Title: Homo sapiens CAMK2D Calcium/calmodulin-dependent protein kinase type II subunit delta [Q13557] (entries 1 to 265 of 1063)

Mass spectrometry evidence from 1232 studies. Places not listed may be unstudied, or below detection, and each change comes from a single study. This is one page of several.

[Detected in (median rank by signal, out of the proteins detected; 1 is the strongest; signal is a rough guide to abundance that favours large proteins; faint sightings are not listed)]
- temporal lobe [#51 of 3800 (1 study)]
- occipital cortex [#65 of 3800 (1 study)]
- IMR-90 cells [#130 of 7500 (1 study)]
- parietal cortex [#110 of 3700 (1 study)]
- synovial fibroblasts [#170 of 6000 (1 study)]
- osteoblasts [#270 of 7100 (1 study)]
- cerebellum [#210 of 3700 (5 studies, 130 to 540)]
- iPSC-derived astrocytes (Homo sapiens with JC polyomavirus) [#310 of 7600 (1 study)]
- valve interstitial cells [#330 of 7600 (1 study)]
- TIG-3 cells [#320 of 6700 (1 study)]
- LGG275 astrocytoma cells [#300 of 5300 (1 study)]
- temporal cortex [#300 of 4800 (2 studies, 240 to 360)]
- EBC-1 cells [#390 of 7100 (1 study)]
- differentiated neural progenitor cells [#370 of 5900 (1 study)]
- cardiac organoids [#360 of 5200 (2 studies, 250 to 470)]
- iPSC-derived astrocytes [#410 of 6800 (4 studies, 220 to 590)]
- midbrain organoids [#340 of 4400 (2 studies, 230 to 440)]
- induced hepatocytes [#400 of 5900 (1 study)]
- intestinal organoid monolayers (Homo sapiens with microbial community) [#450 of 6300 (1 study)]
- myospheres [#280 of 2500 (1 study)]
- BJ fibroblasts [#290 of 2500 (1 study)]
- coronary artery smooth muscle cells [#350 of 3600 (2 studies, 280 to 410)]
- high-grade glioma [#340 of 3500 (2 studies, 260 to 420)]
- prefrontal cortex [#410 of 5000 (2 studies, 350 to 480)]
- perirhinal cortex [#420 of 4900 (1 study)]
- left ventricle [#420 of 5000 (5 studies, 370 to 670)]
- mesangial cells [#510 of 6800 (1 study)]
- left atrium [#450 of 5300 (1 study)]
- amygdala [#260 of 1700 (1 study)]
- middle temporal gyrus [#360 of 3200 (1 study)]
- brown adipocytes [#360 of 3100 (1 study)]
- OCI-Ly1 cells [#580 of 7900 (1 study)]
- WI-38 cells [#330 of 2500 (1 study)]
- hepatic progenitor cells [#380 of 3400 (1 study)]
- interventricular septum [#500 of 5400 (1 study)]
- chronic lymphocytic leukemia cells [#420 of 3800 (3 studies, 280 to 470)]
- colorectal cancer organoids [#540 of 6200 (3 studies, 490 to 1500)]
- entorhinal cortex [#480 of 4800 (1 study)]
- articular chondrocytes [#600 of 7200 (1 study)]
- right atrial appendage [#460 of 3900 (1 study)]
- bone marrow mesenchymal stromal cells [#510 of 4800 (2 studies, 410 to 610)]
- naive B cells [#420 of 3300 (2 studies, 300 to 550)]
- retinal pigment epithelium [#620 of 7100 (1 study)]
- gingival fibroblasts (Homo sapiens with Human alphaherpesvirus 1) [#530 of 5200 (1 study)]
- cerebral cortex [#550 of 5500 (5 studies, 450 to 4500)]
- stem cell-derived cardiomyocyte aggregates [#480 of 4000 (1 study)]
- patient-derived glioblastoma cells [#480 of 4100 (1 study)]
- glioblastoma [#470 of 3600 (7 studies, 270 to 1300)]
- iPSC-derived cardiomyocytes [#530 of 4600 (8 studies, middle half 240 to 910)]
- retina [#500 of 4100 (2 studies, 390 to 610)]
- cultured adipocytes [#610 of 6000 (1 study)]
- head and neck squamous cell carcinoma tumor [#760 of 9200 (1 study)]
- CA1 region of hippocampus [#580 of 5300 (1 study)]
- dental pulp stem cells [#530 of 4400 (1 study)]
- olfactory bulb [#440 of 3000 (2 studies, 400 to 490)]
- right atrium [#590 of 5200 (2 studies, 530 to 650)]
- NCI-H929 cells [#760 of 8500 (1 study)]
- bone marrow mesenchymal progenitor cells [#490 of 3500 (1 study)]
- pancreatic neuroendocrine neoplasm [#700 of 7000 (1 study)]
- B cells [#460 of 2900 (3 studies, 370 to 1700)]
- ReN-derived astrocytes [#410 of 2300 (1 study)]
- substantia nigra [#610 of 5000 (2 studies, 120 to 1100)]
- OPM-2 cells [#790 of 8100 (1 study)]
- hepatic stellate cells [#700 of 6400 (1 study)]
- Tig120 fibroblasts [#520 of 3500 (1 study)]
- hippocampus [#570 of 4100 (4 studies, 460 to 690)]
- bone marrow stromal cells [#470 of 2800 (2 studies, 380 to 560)]
- RS4;11 cells [#700 of 5800 (1 study)]
- cortical neurons [#430 of 2200 (1 study)]
- cartilage chondrocytes [#510 of 3100 (1 study)]
- occipital artery [#600 of 4200 (1 study)]
- bone marrow-derived mesenchymal stromal cells [#240 of 650 (1 study)]
- pheochromocytoma cells [#560 of 3600 (1 study)]
- Hs68 cells [#310 of 1200 (1 study)]
- stratum corneum [#550 of 3500 (1 study)]
- BJ-5ta cells [#760 of 6400 (1 study)]
- cardiac microtissue [#540 of 3300 (1 study)]
- intestinal epithelial cell monolayers [#710 of 5500 (1 study)]
- cytotrophoblast progenitor cells [#520 of 2900 (1 study)]
- meibomian gland carcinoma cells [#590 of 3800 (1 study)]
- brain [#600 of 3800 (5 studies, 110 to 750)]
- heart left ventricle [#540 of 3100 (5 studies, 290 to 600)]
- medulloblastoma tumor [#890 of 8300 (1 study)]
- HFF-1 cells (Homo sapiens with Monkeypox virus) [#540 of 3000 (1 study)]
- iPSC-derived cardiac cells [#820 of 6800 (1 study)]
- pancreatic duct-like organoids [#710 of 5200 (2 studies, 590 to 830)]
- soleus muscle [#680 of 4700 (2 studies, 460 to 890)]
- iPSC-derived retinal pigment epithelium [#860 of 7600 (1 study)]
- skeletal muscle myotubes [#580 of 3400 (2 studies, 520 to 640)]
- glioma stem cells [#830 of 7000 (3 studies, 440 to 1000)]
- KM12C cells [#830 of 6800 (1 study)]
- pericytes [#820 of 6500 (1 study)]
- testicular peritubular cells [#510 of 2600 (2 studies, 430 to 600)]
- cancer-associated fibroblasts [#830 of 6700 (2 studies, 570 to 1100)]
- skin fibroblasts [#640 of 3900 (8 studies, middle half 540 to 710)]
- U-87 MG cells [#740 of 5200 (4 studies, 610 to 1200)]
- BT40 cells [#700 of 4600 (1 study)]
- microglia [#880 of 7200 (1 study)]
- OE19 cells [#600 of 3200 (1 study)]
- skeletal muscle fibers [#470 of 2000 (6 studies, 230 to 970)]
- enteroids [#840 of 6300 (1 study)]
- A549-hACE2 cells [#870 of 6700 (1 study)]
- heart [#560 of 2800 (5 studies, 510 to 700)]
- AC16 cells (Homo sapiens with Severe acute respiratory syndrome coronavirus 2) [#710 of 4400 (1 study)]
- umbilical artery [#240 of 500 (1 study)]
- frontal cortex [#650 of 3700 (5 studies, 69 to 2400)]
- JJN-3 cells [#990 of 8400 (1 study)]
- THP-1 macrophages [#750 of 4900 (9 studies, middle half 600 to 930)]
- kidney tubular epithelial cells [#1100 of 9200 (1 study)]
- cerebral organoids [#830 of 5700 (6 studies, 330 to 2000)]
- cortical organoids [#770 of 4900 (4 studies, 510 to 1000)]
- DKFZ-BT40 cells [#830 of 5600 (1 study)]
- prostate [#760 of 4700 (2 studies, 460 to 1100)]
- DKFZ-BT66 cells [#840 of 5700 (1 study)]
- femoral artery [#670 of 3600 (1 study)]
- bronchoalveolar lavage fluid [#760 of 4600 (1 study)]
- patient-derived tumoroids [#920 of 6600 (1 study)]
- HFF-1 cells (Homo sapiens with Human betaherpesvirus 5) [#810 of 5100 (1 study)]
- sensorimotor cortex [#650 of 3200 (1 study)]
- honeycomb cyst airway [#680 of 3500 (1 study)]
- A549-hACE2 cells (Homo sapiens with Severe acute respiratory syndrome coronavirus 2) [#950 of 6700 (1 study)]
- fibroblasts (Homo sapiens with Murine respirovirus) [#990 of 7300 (1 study)]
- metastatic pancreatic ductal adenocarcinoma tumor [#970 of 7000 (1 study)]
- BT-549 cells [#900 of 5900 (4 studies, 280 to 1100)]
- iPSC-derived cardioids [#790 of 4600 (1 study)]
- SIG-M5 cells [#900 of 5800 (1 study)]
- HMy2.C1R cells [#1000 of 7700 (1 study)]
- temporal artery [#770 of 4200 (1 study)]
- air-liquid interface bronchial epithelial cultures (Homo sapiens with Rhinovirus C) [#520 of 1900 (1 study)]
- H4 cells [#860 of 5100 (1 study)]
- WM239A cells [#1000 of 7200 (1 study)]
- brainstem [#770 of 4000 (1 study)]
- thoracic aorta [#1000 of 6800 (1 study)]
- Hep3B2.1-7 cells [#990 of 6600 (1 study)]
- iPSC-derived midbrain dopaminergic neurons [#1000 of 6800 (2 studies, 650 to 1400)]
- U251 cells [#900 of 5400 (3 studies, 800 to 1300)]
- epidermis [#530 of 1900 (1 study)]
- synovial membrane [#1000 of 7000 (1 study)]
- neural progenitor cells [#570 of 2200 (5 studies, 240 to 1200)]
- iPSC-derived myoblasts [#940 of 5700 (1 study)]
- myoblasts (Homo sapiens with Zika virus) [#710 of 3300 (1 study)]
- myocardium [#660 of 2800 (1 study)]
- craniopharyngioma [#750 of 3600 (1 study)]
- left atrial appendage [#580 of 2200 (1 study)]
- hepatocyte-like cells [#720 of 3300 (1 study)]
- tonsil [#890 of 5000 (1 study)]
- SK-N-SH cells (Homo sapiens with Severe acute respiratory syndrome coronavirus 2) [#860 of 4600 (1 study)]
- AsPC-1 cells [#800 of 4000 (3 studies, 730 to 820)]
- brain organoids (Homo sapiens with Oropouche virus) [#920 of 5200 (1 study)]
- dermal fibroblasts [#930 of 5300 (10 studies, middle half 870 to 1600)]
- NCI-H660 cells [#1200 of 9500 (1 study)]
- KMS-34 cells [#870 of 4700 (1 study)]
- HFF-1 cells [#880 of 4700 (4 studies, 660 to 1100)]
- neuroepithelial stem cells [#730 of 3200 (1 study)]
- trophectoderm-like cells [#1200 of 8600 (1 study)]
- medulla oblongata [#700 of 2900 (1 study)]
- H441 cells [#1100 of 7600 (3 studies, 860 to 1100)]
- kidney organoids [#810 of 3800 (2 studies, 750 to 870)]
- seminal vesicle [#560 of 1800 (1 study)]
- adipose-derived stem cells [#730 of 3100 (1 study)]
- astrocytes (Homo sapiens with Human immunodeficiency virus 1 with Severe acute respiratory syndrome coronavirus 2) [#980 of 5600 (1 study)]
- mesenchymal stem cells [#910 of 4800 (4 studies, 420 to 2700)]
- colon goblet cells [#1100 of 6800 (1 study)]
- TT cells [#1200 of 8100 (1 study)]
- hTERT RPE-1 cells [#1100 of 7100 (3 studies, 620 to 1300)]
- skeletal muscle [#620 of 2100 (17 studies, middle half 560 to 700)]
- SCC13 cells [#880 of 4400 (1 study)]
- iPSC-derived neuronal cells [#1200 of 7600 (1 study)]
- colon mucosa [#820 of 3700 (4 studies, 660 to 980)]
- jejunal enteroids [#1100 of 6700 (1 study)]
- MRC-5 cells [#660 of 2400 (2 studies, 550 to 760)]
- OCI-AML3 cells [#890 of 4300 (3 studies, 590 to 2100)]
- RD cells [#1200 of 7700 (2 studies, 980 to 1400)]
- skin tumor [#1100 of 6500 (1 study)]
- jejunal enterocytes [#1100 of 6200 (1 study)]
- LS180 cells [#1400 of 11000 (1 study)]
- HFFF-TERT fibroblasts (Homo sapiens with Human betaherpesvirus 5) [#1100 of 7000 (2 studies, 940 to 1300)]
- KM12L4a cells [#1000 of 5600 (1 study)]
- colon cancer cells [#1100 of 6100 (1 study)]
- HLE-B3 cells [#930 of 4600 (1 study)]
- SGBS preadipocytes [#700 of 2600 (1 study)]
- THP-1 cells (Homo sapiens with Semliki Forest virus) [#960 of 4900 (1 study)]
- organotypic epidermis [#1100 of 6700 (1 study)]
- nasal epithelium ALI culture (Homo sapiens with Severe acute respiratory syndrome coronavirus 2) [#900 of 4300 (1 study)]
- SU-DIPGXIII cells [#700 of 2600 (1 study)]
- sweat [#420 of 920 (2 studies)]
- appendix [#620 of 2000 (1 study)]
- Hs 578T cells [#1000 of 5600 (2 studies, 960 to 1100)]
- astrocytes (Homo sapiens with Severe acute respiratory syndrome coronavirus 2) [#1000 of 5600 (1 study)]
- fibroblasts [#1100 of 5700 (6 studies, 660 to 2100)]
- nasal epithelium ALI culture [#920 of 4300 (1 study)]
- tumor pericytes [#1000 of 5600 (1 study)]
- MKN cells [#660 of 2200 (1 study)]
- LPS141 cells [#1100 of 6600 (1 study)]
- intestine [#720 of 2600 (1 study)]
- KM12SM cells [#1200 of 6700 (1 study)]
- small airway [#720 of 2600 (1 study)]
- iris [#740 of 2800 (1 study)]
- brainstem organoids [#780 of 3000 (1 study)]
- VL-17A cells [#1100 of 6100 (1 study)]
- dentate gyrus [#1000 of 4900 (1 study)]
- breast [#1100 of 5900 (3 studies)]
- testis [#890 of 3900 (2 studies, 710 to 1100)]
- bone marrow mesenchymal stem cells [#1100 of 5500 (2 studies, 930 to 1200)]
- hESC-derived organoids [#1200 of 7200 (1 study)]
- mitral valve [#790 of 3000 (1 study)]
- lymph node [#650 of 2000 (1 study)]
- transplanted colon organoids [#1000 of 4700 (1 study)]
- Ramos cells [#1100 of 5500 (4 studies, 1000 to 2000)]
- peripheral blood mononuclear cells [#1100 of 5900 (5 studies, 310 to 2200)]
- medulla-derived Silk-Ovarioids [#360 of 580 (1 study)]
- adrenal gland [#1200 of 6300 (3 studies, 840 to 1800)]
- iPSC-derived dopaminergic neurons [#1400 of 8800 (1 study)]
- bone marrow plasma cells [#1100 of 4900 (2 studies, 380 to 1700)]
- 3D bone model [#870 of 3300 (1 study)]
- CD4+ T cells [#1100 of 5200 (4 studies, 960 to 1400)]
- olfactory neuroepithelial cells [#820 of 2900 (1 study)]
- HFFF2 cells [#1200 of 6700 (1 study)]
- NCI-H1650 cells [#880 of 3300 (1 study)]
- liver endothelial cells [#1400 of 8400 (1 study)]
- medulloblastoma [#1300 of 7700 (2 studies, 860 to 1800)]
- IGROV1 cells [#1100 of 5200 (1 study)]
- SCaBER cells [#1100 of 5400 (1 study)]
- white matter [#680 of 2000 (6 studies, 150 to 990)]
- foreskin fibroblasts [#840 of 3000 (3 studies, 310 to 1100)]
- neural stem cells [#1400 of 8400 (2 studies, 740 to 2100)]
- glioblastoma tumor [#860 of 3100 (1 study)]
- 1411H cells [#700 of 2100 (1 study)]
- endometrial stromal cells [#550 of 1300 (1 study)]
- iPSC-derived midbrain progenitor cells [#1300 of 6700 (1 study)]
- MO3.13 cells [#640 of 1700 (3 studies, 610 to 1500)]
- MD55A3 cells [#1400 of 7700 (1 study)]
- JeKo-1 cells [#1200 of 5500 (1 study)]
- Caco-2 cells (Homo sapiens with Severe acute respiratory syndrome coronavirus 2) [#1100 of 5100 (4 studies, 820 to 1900)]
- GP2d cells [#1200 of 6200 (1 study)]
- pericytes (Homo sapiens with Severe acute respiratory syndrome coronavirus 2) [#1300 of 6500 (1 study)]
- lentoid bodies [#1500 of 8700 (1 study)]
- RC-K8 cells [#1400 of 7800 (1 study)]
- tumor [#1200 of 6200 (1 study)]
- aortic smooth muscle cells [#1100 of 5300 (1 study)]
- sperm [#910 of 3300 (8 studies, middle half 650 to 1600)]
- AMO-1 cells [#1000 of 3900 (2 studies, 750 to 1300)]
- jejunal mucosa [#1300 of 6400 (1 study)]
- liver spheroids [#1200 of 5900 (1 study)]
- aortic valve [#990 of 3800 (1 study)]
- lung endothelial cells [#1500 of 8500 (1 study)]
- cortex-derived Silk-Ovarioids [#390 of 580 (1 study)]
- EA.hy926 cells [#1400 of 7900 (2 studies, 1300 to 1600)]
- BT-20 cells [#1300 of 6000 (2 studies, 1200 to 1300)]
- PANC-1 and stellate cell co-culture [#760 of 2200 (1 study)]
- gastric cancer cell lines [#1400 of 7500 (1 study)]
- pleura [#1200 of 5500 (1 study)]
- lymphoblastoid cells [#980 of 3600 (2 studies, 920 to 1000)]
- RPE1 cells [#1000 of 3800 (4 studies, 760 to 1500)]
- pericytes (Homo sapiens with Human immunodeficiency virus 1 with Severe acute respiratory syndrome coronavirus 2) [#1300 of 6500 (1 study)]
- lung [#930 of 3200 (8 studies, middle half 790 to 1200)]
- Huh7 cells (Homo sapiens with Severe acute respiratory syndrome coronavirus 2) [#1300 of 5900 (2 studies, 410 to 2100)]
- pluripotent stem cell-derived neurons [#1100 of 4100 (1 study)]
- colon organoids [#960 of 3300 (3 studies, 480 to 1100)]
- nasal mucosa [#1000 of 4000 (1 study)]
- Huh1 cells [#1300 of 5900 (2 studies, 1200 to 1300)]
- BT-474 cells [#1300 of 5800 (4 studies, 1200 to 1800)]
- HCA2 fibroblasts [#740 of 2000 (1 study)]
- iPSC-derived cortical neurons [#1200 of 5500 (2 studies, 1100 to 1400)]
- HFFF-TERT fibroblasts (Homo sapiens with Vaccinia virus) [#1400 of 6900 (2 studies, 1100 to 1700)]